## SM with a 18:1 acyl chain

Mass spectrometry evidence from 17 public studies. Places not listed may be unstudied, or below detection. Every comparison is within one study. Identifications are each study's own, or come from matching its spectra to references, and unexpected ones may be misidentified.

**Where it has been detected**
* blood plasma (Homo sapiens) — 3 studies
* breast cancer cell lines (Homo sapiens) — 2 studies
* kidney cancer cell lines (Homo sapiens) — 2 studies
* liver cancer cell lines (Homo sapiens) — 2 studies
* prostate cancer cell lines (Homo sapiens) — 2 studies
* stomach cancer cell lines (Homo sapiens) — 2 studies
* thyroid cancer cells (Homo sapiens) — 2 studies
* urinary tract cancer cells (Homo sapiens) — 2 studies
* blood plasma (Rattus norvegicus) — 2 studies
* autonomic ganglia cancer cell lines (Homo sapiens) — 1 study
* biliary tract cancer cell lines (Homo sapiens) — 1 study
* bone cancer cell lines (Homo sapiens) — 1 study
* central nervous system cancer cell lines (Homo sapiens) — 1 study
* endometrium cancer cell lines (Homo sapiens) — 1 study
* haematopoietic and lymphoid cancer cell lines (Homo sapiens) — 1 study
* large intestine cancer cell lines (Homo sapiens) — 1 study
* lung cancer cell lines (Homo sapiens) — 1 study
* esophagus cancer cell lines (Homo sapiens) — 1 study
* ovary cancer cell lines (Homo sapiens) — 1 study
* pancreas cancer cell lines (Homo sapiens) — 1 study
* pleura cancer cell lines (Homo sapiens) — 1 study
* salivary gland cancer cell lines (Homo sapiens) — 1 study
* skin cancer cell lines (Homo sapiens) — 1 study
* soft tissue cancer cell lines (Homo sapiens) — 1 study
* upper aerodigestive tract cancer cell lines (Homo sapiens) — 1 study
* blood serum (Homo sapiens) — 1 study
* AML cell lines (Homo sapiens) — 1 study
* B-cell ALL cell lines (Homo sapiens) — 1 study
* B-cell lymphoma cell lines (Homo sapiens) — 1 study
* CML cell lines (Homo sapiens) — 1 study
* Ewing sarcoma cell lines (Homo sapiens) — 1 study
* T-cell ALL cell lines (Homo sapiens) — 1 study
* T-cell lymphoma cell lines (Homo sapiens) — 1 study
* bile duct cancer cell lines (Homo sapiens) — 1 study
* chondrosarcoma cell lines (Homo sapiens) — 1 study
* colorectal cancer cell lines (Homo sapiens) — 1 study
* endometrial cancer cell lines (Homo sapiens) — 1 study
* esophageal cancer cell lines (Homo sapiens) — 1 study
* giant cell tumor cells (Homo sapiens) — 1 study
* glioma cells (Homo sapiens) — 1 study
* other leukemia cell lines (Homo sapiens) — 1 study
* NSCLC cell lines (Homo sapiens) — 1 study
* small cell lung cancer cells (Homo sapiens) — 1 study
* Burkitt lymphoma cell lines (Homo sapiens) — 1 study
* diffuse large B-cell lymphoma cell lines (Homo sapiens) — 1 study
* Hodgkin lymphoma cell lines (Homo sapiens) — 1 study
* medulloblastoma cell lines (Homo sapiens) — 1 study
* melanoma cell lines (Homo sapiens) — 1 study
* mesothelioma cell lines (Homo sapiens) — 1 study
* multiple myeloma cells (Homo sapiens) — 1 study
* neuroblastoma cell lines (Homo sapiens) — 1 study
* osteosarcoma cell lines (Homo sapiens) — 1 study
* ovarian cancer cell lines (Homo sapiens) — 1 study
* pancreatic cancer cell lines (Homo sapiens) — 1 study
* soft tissue sarcoma cells (Homo sapiens) — 1 study
* upper aerodigestive cancer cells (Homo sapiens) — 1 study
* thyroid (Homo sapiens) — 1 study
* umbilical cord blood plasma (Homo sapiens) — 1 study
* vitreous humor (Homo sapiens) — 1 study
* liver (Mus musculus) — 1 study
* entorhinal cortex (Mus musculus) — 1 study
* primary visual cortex (Mus musculus) — 1 study
* blood plasma (Mus musculus) — 1 study
* blood serum (Rattus norvegicus) — 1 study
* hippocampus (Rattus norvegicus) — 1 study
* cortex (Rattus norvegicus) — 1 study
* hypothalamus (Rattus norvegicus) — 1 study
* gastrocnemius muscle (Rattus norvegicus) — 1 study
* skeletal muscle (vastus lateralis) (Rattus norvegicus) — 1 study
* heart (Rattus norvegicus) — 1 study
* kidney (Rattus norvegicus) — 1 study
* adrenal gland (Rattus norvegicus) — 1 study
* colon (Rattus norvegicus) — 1 study
* spleen (Rattus norvegicus) — 1 study
* ovary (Rattus norvegicus) — 1 study
* lung (Rattus norvegicus) — 1 study
* small intestine (Rattus norvegicus) — 1 study
* liver (Rattus norvegicus) — 1 study
* brown adipose tissue (Rattus norvegicus) — 1 study
* white adipose tissue (Rattus norvegicus) — 1 study
* vena cava (Rattus norvegicus) — 1 study

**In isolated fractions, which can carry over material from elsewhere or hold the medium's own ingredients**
* endometrial mesenchymal stem cells, culture medium (Homo sapiens) — 1 study
* HT-29 cells, culture medium (Homo sapiens) — 1 study
* Caco-2 cells, culture medium (Homo sapiens) — 1 study

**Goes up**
* isoproterenol-induced myocardial ischemia vs control — plasma of male Sprague-Dawley rats — 2.6-fold (n=6)
* diet-induced obesity vs lean — blood plasma of male Wistar rats — 2.3-fold (n=4)
* high-fat diet vs chow diet — cardiac puncture plasma of male C57BL/6J mice — 2.8-fold (n=8)
* high-fat diet vs chow diet — portal vein plasma of male C57BL/6J mice — 3.1-fold (n=8)

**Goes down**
* Roux-en-Y gastric bypass vs diet-induced obesity without surgery — blood plasma of male Wistar rats — 1.8-fold (n=4)